## OmpL-like beta-barrel porin-2 (ZMO1377), Zymomonas mobilis

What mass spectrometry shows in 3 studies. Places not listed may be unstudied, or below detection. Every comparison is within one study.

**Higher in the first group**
- minimal vs rich medium, anaerobic, growth phase — Zymomonas mobilis ZM4 cells grown in minimal medium with glucose vs Zymomonas mobilis ZM4 cells grown in rich medium with glucose — quantified only in MMG anaerobic growth (n=3)
- minimal vs rich medium, anaerobic, stationary phase — Zymomonas mobilis ZM4 cells grown in minimal medium with glucose vs Zymomonas mobilis ZM4 cells grown in rich medium with glucose — quantified only in MMG anaerobic stationary (n=3)
- 6 h vs first sample during ammonium-limited shift to N2 fixation — anaerobic minimal-medium cultures of Zymomonas mobilis ZM4 grown on glucose — 1.5-fold (n=3)
- 25% hydrolysate vs minimal medium — Zymomonas mobilis ZM4 cultures grown anaerobically — 1.6-fold (n=3)
- 50% hydrolysate vs minimal medium — Zymomonas mobilis ZM4 cultures grown anaerobically — 3-fold (n=3)
- 100% hydrolysate vs minimal medium — Zymomonas mobilis ZM4 cultures grown anaerobically — 3.9-fold (n=3)